## STAT1 – Signal transducer and activator of transcription 1, Sus scrofa

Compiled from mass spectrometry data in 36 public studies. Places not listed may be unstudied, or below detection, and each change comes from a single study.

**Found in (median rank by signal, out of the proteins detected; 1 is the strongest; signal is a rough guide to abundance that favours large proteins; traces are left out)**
endometrium; rank 140 of 5100 (1 study)
stomach fundus; rank 120 of 2400 (1 study)
jejunum (Sus scrofa domesticus with Porcine epidemic diarrhea virus); rank 90 of 1300 (1 study)
jejunum; rank 110 of 1300 (1 study)
oocytes; rank 120 of 1700 (1 study)
distal colon; rank 170 of 3200 (1 study)
jejunum; rank 200 of 3500 (1 study)
proximal colon; rank 200 of 3500 (1 study)
monocyte-derived macrophages (Sus scrofa with Suid alphaherpesvirus 1); rank 48 of 200 (1 study)
stomach pylorus; rank 200 of 3000 (1 study)
ileum; rank 210 of 3300 (1 study)
duodenum; rank 240 of 3500 (1 study)
lung upper lobe; rank 260 of 2900 (1 study)
lung lower lobe; rank 280 of 3200 (1 study)
monocyte-derived macrophages; rank 71 of 170 (1 study)
peripheral blood mononuclear cells; rank 300 of 2800 (1 study)
monocyte-derived macrophages (Sus scrofa with African swine fever virus); rank 100 of 270 (1 study)
cecum; rank 430 of 3500 (1 study)
pancreatic ductal organoids; rank 690 of 8300 (1 study)
lung; rank 600 of 4200 (2 studies, 340 to 850)
left ventricle; rank 680 of 5000 (1 study)
right atrium; rank 700 of 5200 (1 study)
kidney; rank 570 of 3300 (1 study)
pituitary gland; rank 830 of 6400 (1 study)
granulosa cells; rank 630 of 3700 (2 studies, 580 to 690)
right ventricle; rank 740 of 5000 (1 study)
small intestine submucosa; rank 380 of 1300 (1 study)
left atrium; rank 810 of 5200 (1 study)
lung; rank 770 of 4600 (1 study)
pancreas; rank 920 of 6500 (2 studies, 690 to 1100)
breast; rank 550 of 2200 (1 study)
heart left ventricle; rank 710 of 3500 (1 study)
anterior pituitary cells; rank 1000 of 6400 (1 study)
airway leukocytes; rank 640 of 2400 (1 study)
cerebral cortex; rank 890 of 4600 (1 study)
triceps brachii muscle; rank 430 of 950 (1 study)
liver; rank 890 of 3700 (2 studies, 850 to 930)
WSL cells; rank 870 of 3300 (2 studies, 710 to 1000)
caudate nucleus; rank 1100 of 5100 (1 study)
skeletal muscle; rank 940 of 2600 (2 studies, 350 to 1500)
IPEC-J2 cells; rank 840 of 2000 (1 study)
biceps femoris muscle; rank 610 of 910 (1 study)
liver; rank 810 of 1500 (1 study)
heart; rank 950 of 2000 (2 studies, 920 to 990)
IPEC-J2 cells (Sus scrofa with Salmonella enterica); rank 1000 of 2100 (1 study)
artery; rank 1100 of 2100 (1 study)
vocal fold; rank 950 of 1600 (1 study)
longissimus dorsi muscle; rank 1800 of 5100 (1 study)
heart; rank 950 of 1400 (1 study)
muscle satellite cells; rank 1400 of 2700 (1 study)

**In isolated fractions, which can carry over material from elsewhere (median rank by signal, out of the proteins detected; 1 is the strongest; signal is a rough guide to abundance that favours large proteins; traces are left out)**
artery, decellularized extracellular matrix; rank 420 of 2400 (1 study)
liver, microsomes; rank 380 of 1600 (1 study)

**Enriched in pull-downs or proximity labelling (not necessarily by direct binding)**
CP204L-GFP pull-down vs GFP alone, both mock-infected — GFP-trap pull-downs from wild boar lung WSL cells stably expressing GFP or CP204L-GFP — 8.7× (n=3)
CP204L-GFP pull-down vs GFP alone, both infected with ASFV — GFP-trap pull-downs from wild boar lung WSL cells stably expressing GFP or CP204L-GFP — 7.3× (n=4)